13,14-Dihydro-15-keto-PGE2

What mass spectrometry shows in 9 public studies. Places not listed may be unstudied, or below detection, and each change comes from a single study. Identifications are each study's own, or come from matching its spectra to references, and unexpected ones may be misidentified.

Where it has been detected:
- blood serum (Mus musculus) | 3 studies
- blood plasma (Homo sapiens) | 2 studies
- liver (Homo sapiens) | 1 study
- urine (Homo sapiens) | 1 study
- blood (Homo sapiens) | 1 study
- hippocampus (Mus musculus) | 1 study
- hypothalamus (Mus musculus) | 1 study
- medulla (Mus musculus) | 1 study
- midbrain (Mus musculus) | 1 study
- olfactory bulb (Mus musculus) | 1 study
- pons (Mus musculus) | 1 study
- thalamus (Mus musculus) | 1 study
- basal ganglia (Mus musculus) | 1 study

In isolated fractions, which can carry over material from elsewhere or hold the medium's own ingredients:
- platelets, platelet releasate (Homo sapiens) | 1 study

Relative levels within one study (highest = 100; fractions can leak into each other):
- Mus musculus: olfactory bulb 100, hippocampus 83, basal ganglia 60, hypothalamus 43, down to thalamus 12

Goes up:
- 16 weeks vs 3 weeks old, in cerebellum of male and female C57BL/6NCrl mice: 2.4-fold (n=16)

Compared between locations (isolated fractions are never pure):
- cerebellum vs cerebral cortex, both 16 weeks old, in Mus musculus: 2.1-fold lower (n=16)